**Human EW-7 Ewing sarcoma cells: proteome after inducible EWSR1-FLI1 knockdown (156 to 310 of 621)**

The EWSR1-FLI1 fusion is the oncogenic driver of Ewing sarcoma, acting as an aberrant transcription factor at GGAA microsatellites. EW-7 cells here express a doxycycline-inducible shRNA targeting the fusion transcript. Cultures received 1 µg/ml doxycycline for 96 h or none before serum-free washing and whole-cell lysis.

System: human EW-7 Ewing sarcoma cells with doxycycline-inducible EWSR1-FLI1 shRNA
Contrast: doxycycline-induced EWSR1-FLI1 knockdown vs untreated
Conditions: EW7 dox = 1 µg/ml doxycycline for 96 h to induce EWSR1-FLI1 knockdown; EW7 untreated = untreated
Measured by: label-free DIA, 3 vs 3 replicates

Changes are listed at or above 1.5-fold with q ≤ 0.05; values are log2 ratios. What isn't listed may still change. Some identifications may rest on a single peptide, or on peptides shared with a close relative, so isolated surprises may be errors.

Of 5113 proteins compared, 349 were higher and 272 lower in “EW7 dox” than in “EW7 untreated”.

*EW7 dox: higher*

| gene | log2 fold change |
| --- | --- |
| GLRX5 | +1.2 |
| S100A10 | +1.1 |
| MOGS | +1.1 |
| NCOA6 | +1.1 |
| GMIP | +1.1 |
| CNTRL | +1.1 |
| SEPTIN11 | +1.1 |
| CAMK2D | +1.1 |
| S100A13 | +1.1 |
| ARHGAP31 | +1.1 |
| PPFIA3 | +1.1 |
| CEP350 | +1.1 |
| EML2 | +1.1 |
| DDAH1 | +1.1 |
| PTK7 | +1.1 |
| MAOA | +1.1 |
| CASTOR2 | +1.1 |
| FRMPD3 | +1.1 |
| PCK2 | +1.1 |
| PLCB4 | +1.1 |
| KCNA10 | +1.1 |
| C8orf82 | +1.1 |
| LIPA | +1.1 |
| SGTB | +1.0 |
| ARSB | +1.0 |
| VRK2 | +1.0 |
| PACS1 | +1.0 |
| ACOT9 | +1.0 |
| TPD52 | +1.0 |
| TMT1A | +1.0 |
| TPP1 | +1.0 |
| LAMTOR1 | +1.0 |
| NUB1 | +1.0 |
| DES | +1.0 |
| NADK2 | +1.0 |
| DMAC2L | +1.0 |
| SDR39U1 | +1.0 |
| RAB27A | +1.0 |
| NME3 | +1.0 |
| S100A16 | +1.0 |
| SNAPC4 | +1.0 |
| SCD5 | +1.0 |
| EPS15 | +1.0 |
| PIGT | +1.0 |
| PCCB | +1.0 |
| TSPAN5 | +1.0 |
| FHL1 | +1.0 |
| TRAPPC9 | +1.0 |
| ATXN2 | +1.0 |
| HIBADH | +1.0 |
| CASP9 | +0.9 |
| SMG8 | +0.9 |
| ACSF2 | +0.9 |
| FZD7 | +0.9 |
| DLG2 | +0.9 |
| KIF20A | +0.9 |
| GSN | +0.9 |
| ANXA2 | +0.9 |
| DDAH2 | +0.9 |
| SLC44A1 | +0.9 |
| SCP2 | +0.9 |
| SARM1 | +0.9 |
| HKDC1 | +0.9 |
| UBE2H | +0.9 |
| AK3 | +0.9 |
| NFX1 | +0.9 |
| CAMK1D | +0.9 |
| ZNF428 | +0.9 |
| TAOK3 | +0.9 |
| SAMHD1 | +0.9 |
| LIMD2 | +0.9 |
| ARHGEF40 | +0.9 |
| GBP1 | +0.9 |
| CKAP2 | +0.9 |
| GIPC2 | +0.9 |
| MAP1A | +0.9 |
| DNAJB2 | +0.9 |

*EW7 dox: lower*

| gene | log2 fold change |
| --- | --- |
| BLOC1S6 | -0.9 |
| ZNF593 | -0.9 |
| VRK1 | -0.9 |
| EDEM3 | -0.9 |
| LY6H | -0.9 |
| WDR43 | -0.9 |
| MPG | -0.9 |
| RB1 | -0.9 |
| H1-3 | -0.9 |
| CCNB1 | -0.9 |
| SLC19A1 | -0.9 |
| CHD4 | -0.9 |
| TMEM87B | -0.9 |
| CD2BP2 | -0.9 |
| DYNLT3 | -0.9 |
| SCAF11 | -0.9 |
| DCDC2 | -0.9 |
| CDYL | -0.9 |
| ERCC6L | -0.9 |
| AK6 | -0.9 |
| ZNF384 | -0.9 |
| EED | -0.9 |
| ZNF512 | -0.9 |
| POP1 | -0.9 |
| CTDSPL2 | -0.9 |
| PAK1IP1 | -0.8 |
| UTP14A | -0.8 |
| CHAF1B | -0.8 |
| GATAD2A | -0.8 |
| DDB2 | -0.8 |
| NAF1 | -0.8 |
| GTPBP4 | -0.8 |
| ZNF592 | -0.8 |
| RPF1 | -0.8 |
| RRP1B | -0.8 |
| PGM2L1 | -0.8 |
| NEDD1 | -0.8 |
| NUCKS1 | -0.8 |
| NOP16 | -0.8 |
| DCAF13 | -0.8 |
| DMAC1 | -0.8 |
| PDCD11 | -0.8 |
| KPNA1 | -0.8 |
| SLX9 | -0.8 |
| GBP3 | -0.8 |
| HAUS3 | -0.8 |
| DGKB | -0.8 |
| NAT10 | -0.8 |
| RAB3D | -0.8 |
| GAN | -0.8 |
| CLUH | -0.8 |
| GNL3 | -0.8 |
| AATF | -0.8 |
| PRCC | -0.8 |
| UTP4 | -0.8 |
| STAG1 | -0.8 |
| HNRNPA3 | -0.8 |
| SH3PXD2A | -0.8 |
| HMGA2 | -0.8 |
| CTCF | -0.8 |
| SURF6 | -0.8 |
| TOP3A | -0.8 |
| HTATSF1 | -0.8 |
| ENPP1 | -0.8 |
| RHOBTB3 | -0.8 |
| YWHAH | -0.8 |
| RSL1D1 | -0.8 |
| CCDC12 | -0.8 |
| JADE1 | -0.8 |
| NIP7 | -0.8 |
| MAGI3 | -0.8 |
| IMP3 | -0.8 |
| MARK3 | -0.8 |
| RAB13 | -0.8 |
| RPAP1 | -0.7 |
| BRD4 | -0.7 |
| DNMT3A | -0.7 |
| PWP2 | -0.7 |